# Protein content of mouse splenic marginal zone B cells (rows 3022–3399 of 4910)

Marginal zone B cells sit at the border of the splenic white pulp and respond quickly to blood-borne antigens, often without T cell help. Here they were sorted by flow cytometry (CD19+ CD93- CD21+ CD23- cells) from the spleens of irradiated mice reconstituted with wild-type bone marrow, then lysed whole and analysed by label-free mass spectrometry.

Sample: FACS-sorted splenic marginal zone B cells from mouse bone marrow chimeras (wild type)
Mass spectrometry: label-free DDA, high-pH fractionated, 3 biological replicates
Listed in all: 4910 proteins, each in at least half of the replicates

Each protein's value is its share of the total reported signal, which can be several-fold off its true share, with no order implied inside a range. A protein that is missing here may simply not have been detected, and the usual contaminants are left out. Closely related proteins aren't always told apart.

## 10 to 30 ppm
Angio-associated migratory cell protein (Aamp) [J3QN89]; Protein AATF (Aatf) [Q9JKX4]; Alpha/beta hydrolase domain-containing protein 17B (Abhd17b) [Q7M759]; Malonate--CoA ligase ACSF3, mitochondrial (Acsf3) [Q3URE1]; Long-chain-fatty-acid--CoA ligase 1 (Acsl1) [P41216]; Long-chain-fatty-acid--CoA ligase 4 (Acsl4) [Q9QUJ7]; Actin, alpha cardiac muscle 1 (Actc1/Acta2/Actg2/…) [P68033]; Actin-related protein 10 (Actr10) [Q9QZB7]; Actin-related protein 8 (Actr8) [Q8R2S9]; Disintegrin and metalloproteinase domain-containing protein 10 (Adam10) [O35598]; Aftiphilin (Aftph) [Q80WT5]; 1-acyl-sn-glycerol-3-phosphate acyltransferase alpha (Agpat1) [O35083]; Alkyldihydroxyacetonephosphate synthase, peroxisomal (Agps) [Q8C0I1].
A-kinase anchor protein 13 (Akap13) [E9Q394]; A-kinase anchor protein 8-like (Akap8l) [Q9R0L7]; Microtubule organization protein AKNA (Akna) [Q80VW7]; Dol-P-Glc:Glc(2)Man(9)GlcNAc(2)-PP-Dol alpha-1,2-glucosyltransferase (Alg10b) [Q3UGP8]; RNA demethylase ALKBH5 (Alkbh5) [Q3TSG4]; N-acetylglucosamine-6-phosphate deacetylase (Amdhd2) [Q8JZV7]; Anaphase-promoting complex subunit 1 (Anapc1) [P53995]; Ankyrin repeat and KH domain containing 1 (Ankhd1) [E9Q1M6]; Rho guanine nucleotide exchange factor 7 (Arhgef7) [Q9ES28]; ATPase family, AAA domain containing 2B (Atad2b) [E9Q166]; Arginyl-tRNA--protein transferase 1 (Ate1) [Q9Z2A5]; Cyclic AMP-dependent transcription factor ATF-1 (Atf1) [P81269]; Autophagy protein 5 (Atg5) [Q99J83].
Ataxin-10 (Atxn10) [P28658]; BAG family molecular chaperone regulator 5 (Bag5) [Q8CI32]; Branched-chain alpha-ketoacid dehydrogenase kinase (Bckdk) [O55028]; Biogenesis of lysosome-related organelles complex 1 subunit 5 (Bloc1s5) [Q8R015]; Polycomb complex protein BMI-1 (Bmi1) [P25916]; BMP-2-inducible protein kinase (Bmp2k) [Q91Z96]; Biorientation of chromosomes in cell division protein 1-like 1 (Bod1l) [E9Q6J5]; Bromodomain PHD finger transcription factor (Bptf) [E9Q6A7]; Basigin (Bsg) [P18572]; Complement C4-B (C4b) [P01029]; Calcium homeostasis modulator protein 2 (Calhm2) [Q8VEC4]; Calcium/calmodulin-dependent protein kinase type II subunit gamma (Camk2g) [Q923T9]; Capping protein, Arp2/3 and myosin-I linker protein 2 (Carmil2) [Q3V3V9].
Carnosine N-methyltransferase (Carnmt1) [Q80UY1]; Caspase-2 (Casp2) [P29594]; Coiled-coil domain-containing protein 22 (Ccdc22) [Q9JIG7]; Mitochondrial potassium channel (Ccdc51) [Q3URS9]; Coiled-coil domain-containing protein 86 (Ccdc86) [Q9JJ89]; Cyclin-dependent kinase 12 (Cdk12) [Q14AX6]; CCAAT/enhancer-binding protein zeta (Cebpz) [P53569]; Centrosomal protein of 170 kDa (Cep170) [Q6A065]; Chromodomain-helicase-DNA-binding protein 8 (Chd8) [Q09XV5]; CDKN1A interacting zinc finger protein 1 (Ciz1) [Q8VEH2]; Cytoskeleton-associated protein 5 (Ckap5) [A2AGT5]; CLIP-associating protein 2 (Clasp2) [Q8BRT1]; Chloride channel CLIC-like protein 1 (Clcc1) [Q99LI2].
Putative lipid scramblase CLPTM1 (Clptm1) [Q8VBZ3]; Lipid scramblase CLPTM1L (Clptm1l) [Q8BXA5]; Citramalyl-CoA lyase, mitochondrial (Clybl) [Q8R4N0]; Cannabinoid receptor 2 (Cnr2) [P47936]; COMM domain-containing protein 7 (Commd7) [Q8BG94]; Cartilage oligomeric matrix protein (Comp) [Q9R0G6]; NADPH-dependent 3-demethoxyubiquinone 3-hydroxylase, mitochondrial (Coq7) [P97478]; Histone lysine acetyltransferase CREBBP (Crebbp) [P45481]; Adapter molecule crk (Crk) [Q64010]; Cystatin-C (Cst3) [P21460]; Cleavage stimulation factor subunit 2 tau variant (Cstf2t) [Q8C7E9]; CXXC-type zinc finger protein 1 (Cxxc1) [Q9CWW7]; Ubiquitin carboxyl-terminal hydrolase CYLD (Cyld) [Q80TQ2].
DDB1- and CUL4-associated factor 1 (Dcaf1) [Q80TR8]; DDB1- and CUL4-associated factor 8 (Dcaf8) [Q8N7N5]; Dynactin subunit 4 (Dctn4) [Q8CBY8]; DCN1-like protein 5 (Dcun1d5) [Q9CXV9]; ATP-dependent DNA helicase DDX31 (Ddx31) [Q6NZQ2]; ATP-dependent RNA helicase DDX50 (Ddx50) [Q99MJ9]; DENN domain-containing protein 10 (Dennd10) [Q9D8N2]; Diacylglycerol kinase zeta (Dgkz) [Q80UP3]; ATP-dependent RNA helicase DHX58 (Dhx58) [Q99J87]; ATP-dependent RNA helicase DHX8 (Dhx8) [A2A4P0]; DIS3-like exonuclease 2 (Dis3l2) [Q8CI75]; Dynein light chain roadblock-type 1 (Dynlrb1) [P62627]; Dual specificity tyrosine-phosphorylation-regulated kinase 1A (Dyrk1a) [Q61214].
Ethylmalonyl-CoA decarboxylase (Echdc1) [Q9D9V3]; Early endosome antigen 1 (Eea1) [Q8BL66]; EH domain-containing protein 4 (Ehd4) [Q9EQP2]; EARP and GARP complex-interacting protein 1 (Eipr1) [Q8K0G5]; RNA polymerase II elongation factor ELL3 (Ell3) [Q80VR2]; BRCA2-interacting transcriptional repressor EMSY (Emsy) [Q8BMB0]; Endonuclease G, mitochondrial (Endog) [O08600]; Cytosolic endo-beta-N-acetylglucosaminidase (Engase) [Q8BX80]; Ectonucleoside triphosphate diphosphohydrolase 5 (Entpd5) [Q9WUZ9]; General transcription and DNA repair factor IIH helicase subunit XPD (Ercc2) [O08811]; 3'-5' exoribonuclease 1 (Eri1) [Q7TMF2]; Exocyst complex component 1 (Exoc1) [Q8R3S6]; Exocyst complex component 2 (Exoc2) [Q9D4H1].
Exocyst complex component 3 (Exoc3) [Q6KAR6]; Fumarylacetoacetase (Fah) [P35505]; Protein FAM133B (Fam133b) [Q9CVI2]; Protein FAM98A (Fam98a) [Q3TJZ6]; rRNA-processing protein FCF1 homolog (Fcf1) [Q9CTH6]; F-BAR domain only protein 1 (Fcho1) [Q8K285]; L-fucose kinase (Fcsk) [Q7TMC8]; Tyrosine-protein kinase Fgr (Fgr) [P14234]; Filamin A-interacting protein 1-like (Filip1l) [Q6P6L0]; FAD synthase (Flad1) [Q8R123]; Flavin-containing monooxygenase 5 (Fmo5) [P97872]; Formin-binding protein 4 (Fnbp4) [Q6ZQ03]; FRY like transcription coactivator (Fryl) [F8VQ05].
40S small subunit processome assembly factor 1 (Fsaf1) [Q8CIL4]; Alpha-ketoglutarate-dependent dioxygenase FTO (Fto) [Q8BGW1]; Cyclin-G-associated kinase (Gak) [Q99KY4]; UDP-glucose 4-epimerase (Gale) [Q8R059]; Galactose-1-phosphate uridylyltransferase (Galt) [Q03249]; 1,4-alpha-glucan-branching enzyme (Gbe1) [Q9D6Y9]; Golgi-specific brefeldin A-resistance guanine nucleotide exchange factor 1 (Gbf1) [Q6DFZ1]; GRIP and coiled-coil domain-containing protein 1 (Gcc1) [Q9D4H2]; Glutamate--cysteine ligase catalytic subunit (Gclc) [P97494]; FAD-linked sulfhydryl oxidase ALR (Gfer) [P56213]; Nucleolar GTP-binding protein 2 (Gnl2) [Q99LH1]; Golgin subfamily A member 2 (Golga2) [Q921M4]; Golgin subfamily A member 4 (Golga4) [Q91VW5].
Gephyrin (Gphn) [Q8BUV3]; Glycogen synthase kinase-3 beta (Gsk3b) [Q9WV60]; Glutathione synthetase (Gss) [P51855]; Glutathione S-transferase kappa 1 (Gstk1) [Q9DCM2]; Glutathione S-transferase omega-1 (Gsto1) [O09131]; Maleylacetoacetate isomerase (Gstz1) [Q9WVL0]; General transcription factor IIH subunit 4 (Gtf2h4) [O70422]; General transcription factor 3C polypeptide 4 (Gtf3c4) [Q8BMQ2]; General transcription factor 3C polypeptide 5 (Gtf3c5) [Q8R2T8]; Histone acetyltransferase type B catalytic subunit (Hat1) [Q8BY71]; E3 ubiquitin-protein ligase HECTD3 (Hectd3) [Q3U487]; DNA helicase B (Helb) [Q6NVF4]; Hepatocyte growth factor-regulated tyrosine kinase substrate (Hgs) [Q99LI8].
Protein Hikeshi (Hikeshi) [Q9DD02]; Adenosine 5'-monophosphoramidase HINT3 (Hint3) [Q9CPS6]; HCLS1-binding protein 3 (Hs1bp3) [Q3TC93]; Heat shock 70 kDa protein 1A (Hspa1a/Hspa1b) [Q61696]; Hsp70-binding protein 1 (Hspbp1) [Q99P31]; Checkpoint protein HUS1 (Hus1) [Q8BQY8]; Iron-sulfur cluster assembly factor IBA57, mitochondrial (Iba57) [Q8CAK1]; Isopentenyl-diphosphate Delta-isomerase 1 (Idi1) [P58044]; Insulin-like growth factor-binding protein 2 (Igfbp2) [P47877]; Scaffold protein ILK (Ilk) [O55222]; 2-hydroxyacyl-CoA lyase 2 (Ilvbl) [Q8BU33]; Integrator complex subunit 10 (Ints10) [Q8K2A7]; Integrator complex subunit 2 (Ints2) [Q80UK8].
Integrator complex subunit 4 (Ints4) [Q8CIM8]; Importin-11 (Ipo11) [Q8K2V6]; Interferon regulatory factor 2-binding protein 2 (Irf2bp2) [E9Q1P8]; Iron-sulfur cluster assembly 1 homolog, mitochondrial (Isca1) [Q9D924]; Integrin alpha-4 (Itga4) [Q00651]; Tyrosine-protein kinase JAK1 (Jak1) [P52332]; ER lumen protein-retaining receptor 1 (Kdelr1/Kdelr2) [Q99JH8]; Lysine-specific demethylase 3B (Kdm3b) [Q6ZPY7]; 3-ketodihydrosphingosine reductase (Kdsr) [Q6GV12]; Kinesin-like protein KIF2A (Kif2a) [P28740]; Histone-lysine N-methyltransferase 2A (Kmt2a) [P55200]; Protein KRI1 homolog (Kri1) [Q8VDQ9]; Endoribonuclease LACTB2 (Lactb2) [Q99KR3].
LETM1 domain-containing protein 1 (Letmd1) [Q924L1]; Hormone-sensitive lipase (Lipe) [P54310]; Lipase maturation factor 1 (Lmf1) [Q3U3R4]; Endoplasmic reticulum junction formation protein lunapark (Lnpk) [Q7TQ95]; Acyl-CoA:lysophosphatidylglycerol acyltransferase 1 (Lpgat1) [Q91YX5]; Leucine-rich repeat-containing protein 40 (Lrrc40) [Q9CRC8]; Leucine-rich repeat serine/threonine-protein kinase 2 (Lrrk2) [Q5S006]; MARCKS-related protein (Marcksl1) [P28667]; Induced myeloid leukemia cell differentiation protein Mcl-1 homolog (Mcl1) [P97287]; Mediator of DNA damage checkpoint protein 1 (Mdc1) [Q5PSV9]; Protein MEMO1 (Memo1) [Q91VH6]; Menin (Men1) [O88559]; Melanoma inhibitory activity protein 2 (Mia2) [Q91ZV0].
MIF4G domain-containing protein (Mif4gd) [Q3UBZ5]; GATOR2 complex protein MIOS (Mios) [Q8VE19]; CDK-activating kinase assembly factor MAT1 (Mnat1) [P51949]; DNA-3-methyladenine glycosylase (Mpg) [Q04841]; U3 small nucleolar ribonucleoprotein protein MPP10 (Mphosph10) [Q810V0]; Large ribosomal subunit protein bL17m (Mrpl17) [Q9D8P4]; Large ribosomal subunit protein bL21m (Mrpl21) [Q9D1N9]; Large ribosomal subunit protein bL28m (Mrpl28) [Q9D1B9]; Large ribosomal subunit protein mL38 (Mrpl38) [Q8K2M0]; Large ribosomal subunit protein mL39 (Mrpl39) [Q9JKF7]; Large ribosomal subunit protein mL40 (Mrpl40) [Q9Z2Q5]; Large ribosomal subunit protein mL50 (Mrpl50) [Q8VDT9]; Small ribosomal subunit protein uS11m (Mrps11) [Q9DCA2].
Small ribosomal subunit protein uS17m (Mrps17) [Q9CQE3]; Small ribosomal subunit protein mS40 (Mrps18b) [Q99N84]; Small ribosomal subunit protein uS2m (Mrps2) [Q924T2]; Small ribosomal subunit protein mS23 (Mrps23) [Q8VE22]; Small ribosomal subunit protein mS26 (Mrps26) [Q80ZS3]; Small ribosomal subunit protein bS1m (Mrps28) [Q9CY16]; Small ribosomal subunit protein uS7m (Mrps7) [Q80X85]; Small ribosomal subunit protein uS9m (Mrps9) [Q9D7N3]; Mitochondrial carrier homolog 1 (Mtch1) [Q791T5]; Mitochondrial fission regulator 1-like (Mtfr1l) [Q9CWE0]; Phosphatidylinositol-3,5-bisphosphate 3-phosphatase MTMR3 (Mtmr3) [Q8K296]; SOSS complex subunit B1 (Nabp2) [Q8R2Y9]; Arylamine N-acetyltransferase 2 (Nat2) [P50295].
Neuroblastoma amplified sequence (Nbas) [E9Q411]; BOS complex subunit NCLN (Ncln) [Q8VCM8]; Nuclear receptor coactivator 3 (Ncoa3) [O09000]; Nuclear factor of activated T-cells, cytoplasmic 2 (Nfatc2) [Q60591]; Peptide-N(4)-(N-acetyl-beta-glucosaminyl)asparagine amidase (Ngly1) [Q9JI78]; NK-tumor recognition protein (Nktr) [P30415]; Nucleolar complex protein 3 homolog (Noc3l) [Q8VI84]; Nucleolar protein 8 (Nol8) [Q3UHX0]; Nuclear receptor subfamily 2 group C member 2 (Nr2c2) [P49117]; Glucocorticoid receptor (Nr3c1) [P06537]; E3 SUMO-protein ligase NSE2 (Nsmce2) [Q91VT1]; Nuclear speckle splicing regulatory protein 1 (Nsrp1) [Q5NCR9]; Cytosolic purine 5'-nucleotidase (Nt5c2) [Q3V1L4].
Uridine diphosphate glucose pyrophosphatase NUDT14 (Nudt14) [Q9D142]; Nucleoporin Nup43 (Nup43) [P59235]; Protein odr-4 homolog (Odr4) [Q4PJX1]; Oxysterol-binding protein (Osbpl7) [A2A716]; Oxysterol-binding protein-related protein 9 (Osbpl9) [A2A8Z1]; Ig lambda-1 chain C region (P01843); P2X purinoceptor 4 (P2rx4) [Q9JJX6]; Phosphoprotein associated with glycosphingolipid-enriched microdomains 1 (Pag1) [Q3U1F9]; PALM2-AKAP2 fusion protein (Pakap) [O54931]; PAN2-PAN3 deadenylation complex subunit Pan3 (Pan3) [Q640Q5]; Probable proline--tRNA ligase, mitochondrial (Pars2) [Q8CFI5]; PAX3- and PAX7-binding protein 1 (Paxbp1) [P58501]; Protein polybromo-1 (Pbrm1) [Q8BSQ9].
Prenylcysteine oxidase 1 (Pcyox1) [Q9CQF9]; Ethanolamine-phosphate cytidylyltransferase (Pcyt2) [Q922E4]; Phosphorylated adapter RNA export protein (Phax) [Q9JJT9]; Polyhomeotic-like protein 2 (Phc2) [Q9QWH1]; PHD finger protein 23 (Phf23) [Q8BSN5]; PHD finger protein 3 (Phf3) [B2RQG2]; Phosphatidylinositol 4-kinase alpha (Pi4ka) [E9Q3L2]; PIH1 domain-containing protein 1 (Pih1d1) [Q9CQJ2]; Phosphatidylinositol 4,5-bisphosphate 3-kinase catalytic subunit delta isoform (Pik3cd) [O35904]; Phosphatidylinositol transfer protein beta isoform (Pitpnb) [P53811]; Polymerase delta-interacting protein 2 (Poldip2) [Q91VA6]; DNA-directed RNA polymerase I subunit RPA34 (Polr1g) [Q76KJ5]; DNA-directed RNA polymerase II subunit RPB9 (Polr2i) [P60898].
Nuclear envelope pore membrane protein POM 121 (Pom121) [Q8K3Z9]; Processing of precursor 1, ribonuclease P/MRP family, (S. cerevisiae) (Pop1) [Q9D4G5]; Ribonuclease P protein subunit p29 (Pop4) [Q9CR08]; Protein phosphatase 1F (Ppm1f) [Q8CGA0]; E3 ubiquitin-protein ligase PPP1R11 (Ppp1r11) [Q8K1L5]; Phosphatidylinositol 3,4,5-trisphosphate-dependent Rac exchanger 1 protein (Prex1) [Q69ZK0]; 5'-AMP-activated protein kinase subunit beta-1 (Prkab1) [Q9R078]; Prostaglandin E synthase 2 (Ptges2) [Q8BWM0]; Tyrosine-protein phosphatase non-receptor type 7 (Ptpn7) [Q8BUM3]; Splicing factor C9orf78 homolog (Q3TQI7); UPF0688 protein C1orf174 homolog (Q80WR5); Glutamyl-tRNA(Gln) amidotransferase subunit A, mitochondrial (Qrsl1) [Q9CZN8]; Queuine tRNA-ribosyltransferase catalytic subunit 1 (Qtrt1) [Q9JMA2].
Ras-related protein Rab-30 (Rab30) [Q923S9]; Cell cycle checkpoint control protein RAD9A (Rad9a) [Q9Z0F6]; Ral GTPase-activating protein subunit beta (Ralgapb) [Q8BQZ4]; Ribokinase (Rbks) [Q8R1Q9]; Probable RNA-binding protein 19 (Rbm19) [Q8R3C6]; RNA-binding protein 34 (Rbm34) [Q8C5L7]; Retinol dehydrogenase 11 (Rdh11) [Q9QYF1]; Retinol dehydrogenase 13 (Rdh13) [Q8CEE7]; RalBP1-associated Eps domain-containing protein 1 (Reps1) [O54916]; Replication factor C subunit 1 (Rfc1) [P35601]; Replication factor C subunit 5 (Rfc5) [Q9D0F6]; Riboflavin kinase (Rfk) [Q8CFV9]; GTP-binding protein Rheb (Rheb) [Q921J2].
E3 ubiquitin-protein ligase RING1 (Ring1) [O35730]; RAD50-interacting protein 1 (Rint1) [Q8BZ36]; Receptor-interacting serine/threonine-protein kinase 1 (Ripk1) [Q60855]; Regulator of MON1-CCZ1 complex (Rmc1) [Q8VC42]; Ribonuclease H2 subunit B (Rnaseh2b) [Q80ZV0]; Ribonuclease H2 subunit C (Rnaseh2c) [Q9CQ18]; Replication protein A 14 kDa subunit (Rpa3) [Q9CQ71]; Ribulose-phosphate 3-epimerase (Rpe) [Q8VEE0]; Ribosome production factor 1 (Rpf1) [Q7TND5]; Ribonuclease P protein subunit p38 (Rpp38) [Q80UU2]; Regulation of nuclear pre-mRNA domain-containing protein 1A (Rprd1a) [Q8VDS4]; Ribosomal RNA processing protein 36 homolog (Rrp36) [Q3UFY0]; Lysine-specific demethylase 9 (Rsbn1) [Q80T69].
Serine/Arginine-related protein 53 (Rsrc1) [Q9DBU6]; Run domain Beclin-1-interacting and cysteine-rich domain-containing protein (Rubcn) [Q80U62]; Runt-related transcription factor 1 (Runx1) [Q03347]; Runt-related transcription factor 3 (Runx3) [Q64131]; Retinoic acid receptor RXR-beta (Rxrb) [P28704]; Histone deacetylase complex subunit SAP30 (Sap30) [O88574]; Splicing factor, arginine/serine-rich 19 (Scaf1) [Q5U4C3]; Acyl-CoA desaturase 1 (Scd1/Scd3/Scd2) [P13516]; Retinoid-inducible serine carboxypeptidase (Scpep1) [Q920A5]; SCY1-like protein 2 (Scyl2) [Q8CFE4]; Protein transport protein Sec23A (Sec23a) [Q01405]; SEC24 homolog B, COPII coat complex component (Sec24b) [Q80ZX0]; Translocation protein SEC63 homolog (Sec63) [Q8VHE0].
Protein sel-1 homolog 1 (Sel1l) [Q9Z2G6]; Protein adenylyltransferase SelO, mitochondrial (Selenoo) [Q9DBC0]; Selenoprotein S (Selenos) [Q9BCZ4]; Histone-lysine N-methyltransferase SETD1A (Setd1a) [E9PYH6]; Splicing factor, suppressor of white-apricot homolog (Sfswap) [Q3USH5]; Sphingosine-1-phosphate phosphatase 1 (Sgpp1) [Q9JI99]; SHC-transforming protein 1 (Shc1) [P98083]; Sigma non-opioid intracellular receptor 1 (Sigmar1) [O55242]; NAD-dependent protein deacetylase sirtuin-2 (Sirt2) [Q8VDQ8]; Superkiller complex protein 3 (Skic3) [F8VPK0]; SLAIN motif-containing protein 2 (Slain2) [Q8CI08]; Amino acid transporter heavy chain SLC3A2 (Slc3a2) [P10852]; Sodium/hydrogen exchanger 7 (Slc9a7) [Q8BLV3].
Stromal membrane-associated protein 1 (Smap1) [Q91VZ6]; Synaptosomal-associated protein 23 (Snap23) [O09044]; Sorting nexin-15 (Snx15) [Q91WE1]; Serine palmitoyltransferase 2 (Sptlc2) [P97363]; Snf2-related CREBBP activator protein (Srcap) [A0A087WNL7]; Cohesin subunit SA-1 (Stag1) [Q9D3E6]; Stomatin (Stom) [P54116]; Syntaxin-4 (Stx4) [P70452]; ATP-dependent RNA helicase SUPV3L1, mitochondrial (Supv3l1) [Q80YD1]; Pre-mRNA-splicing factor SYF2 (Syf2) [Q9D198]; Translational activator of cytochrome c oxidase 1 (Taco1) [Q8K0Z7]; TATA-box binding protein associated factor 4 (Taf4) [A0A2I3BPN6]; Transcription initiation factor TFIID subunit 9B (Taf9b) [Q6NZA9].
Tapasin-related protein (Tapbpl) [Q8VD31]; Tubulin-specific chaperone C (Tbcc) [Q8VCN9]; Tubulin-specific chaperone E (Tbce) [Q8CIV8]; TATA box-binding protein-like 1 (Tbpl1) [P62340]; THO complex subunit 3 (Thoc3) [Q8VE80]; Mitochondrial import inner membrane translocase subunit Tim22 (Timm22) [Q9CQ85]; Mitochondrial import inner membrane translocase subunit Tim23 (Timm23) [Q9WTQ8]; Mitochondrial import inner membrane translocase subunit Tim29 (Timm29) [Q8BGX2]; Mitochondrial import inner membrane translocase subunit Tim9 (Timm9) [Q9WV98]; Thymidine kinase 2, mitochondrial (Tk2) [Q9R088]; Serine/threonine-protein kinase tousled-like 1 (Tlk1) [Q8C0V0]; Toll-like receptor 3 (Tlr3) [Q99MB1]; Calcium load-activated calcium channel (Tmco1) [Q921L3].
Transmembrane emp24 domain-containing protein 2 (Tmed2) [Q9R0Q3]; Protein TMED8 (Tmed8) [Q3UHI4]; Transmembrane protein 192 (Tmem192) [Q9CXT7]; Transmembrane protein 214 (Tmem214) [Q8BM55]; Cell cycle control protein 50A (Tmem30a) [Q8VEK0]; Toll-interacting protein (Tollip) [Q9QZ06]; Target of Myb1 membrane trafficking protein (Tom1) [O88746]; Mitochondrial import receptor subunit TOM40B (Tomm40l) [Q9CZR3]; Tripeptidyl-peptidase 1 (Tpp1) [O89023]; Tumor protein p63-regulated gene 1-like protein (Tprg1l) [Q9DBS2]; TNF receptor-associated factor 5 (Traf5) [P70191]; Trafficking protein particle complex subunit 13 (Trappc13) [Q3TIR1]; Trafficking protein particle complex 8 (Trappc8) [A0A286YCX6].
Tripartite motif-containing protein 14 (Trim14) [Q8BVW3]; tRNA (adenine(58)-N(1))-methyltransferase catalytic subunit TRMT61A (Trmt61a) [Q80XC2]; U5 small nuclear ribonucleoprotein TSSC4 (Tssc4) [Q9JHE7]; Tetratricopeptide repeat protein 1 (Ttc1) [Q91Z38]; Gamma-tubulin complex component 2 (Tubgcp2) [Q921G8]; Gamma-tubulin complex component 3 (Tubgcp3) [P58854]; Speckle targeted PIP5K1A-regulated poly(A) polymerase (Tut1) [Q8R3F9]; Terminal uridylyltransferase 4 (Tut4) [B2RX14]; Ubiquitin-like modifier-activating enzyme 5 (Uba5) [Q8VE47]; Ubiquitin-associated domain-containing protein 2 (Ubac2) [Q8R1K1]; Ubiquitin-conjugating enzyme E2 Q1 (Ube2q1) [Q7TSS2]; E3 ubiquitin-protein ligase UBR1 (Ubr1) [O70481]; Ubiquitin-fold modifier-conjugating enzyme 1 (Ufc1) [Q9CR09].
Protein unc-119 homolog B (Unc119b) [Q8C4B4]; Uracil phosphoribosyltransferase homolog (Uprt) [B1AVZ0]; Ubiquitin carboxyl-terminal hydrolase 19 (Usp19) [Q3UJD6]; Ubiquitin carboxyl-terminal hydrolase 48 (Usp48) [Q3V0C5]; Vacuolar ATPase assembly protein VMA22 (Vma22) [Q8VE99]; Vacuolar protein sorting-associated protein 28 homolog (Vps28) [Q9D1C8]; Vacuolar protein sorting-associated protein 41 homolog (Vps41) [Q5KU39]; Vacuolar protein sorting-associated protein 72 homolog (Vps72) [Q62481]; Wings apart-like protein homolog (Wapl) [Q65Z40]; WD repeat-containing protein 26 (Wdr26) [Q8C6G8]; tRNA (34-2'-O)-methyltransferase regulator WDR6 (Wdr6) [Q99ME2]; WD repeat-containing protein 74 (Wdr74) [Q8VCG3]; Serine/threonine-protein kinase WNK1 (Wnk1) [P83741].
DNA repair protein complementing XP-C cells homolog (Xpc) [P51612]; Exportin-4 (Xpo4) [Q9ESJ0]; Exportin-T (Xpot) [Q9CRT8]; ATP-dependent zinc metalloprotease YME1L1 (Yme1l1) [O88967]; Z-DNA-binding protein 1 (Zbp1) [Q9QY24]; Zinc finger CCHC domain-containing protein 8 (Zcchc8) [Q9CYA6]; Zinc finger CCCH-type with G patch domain-containing protein (Zgpat) [Q8VDM1]; Zinc fingers and homeoboxes protein 2 (Zhx2) [Q8C0C0]; Zinc finger MYM-type protein 2 (Zmym2) [Q9CU65]; Zinc finger MYND domain-containing protein 11 (Zmynd11) [Q8R5C8]; Zinc finger protein 143 (Znf143) [O70230]; Zinc finger protein 787 (Znf787) [Q8BIF9]; Zinc finger protein 800 (Znf800) [Q0VEE6].
Centromere/kinetochore protein zw10 homolog (Zw10) [O54692].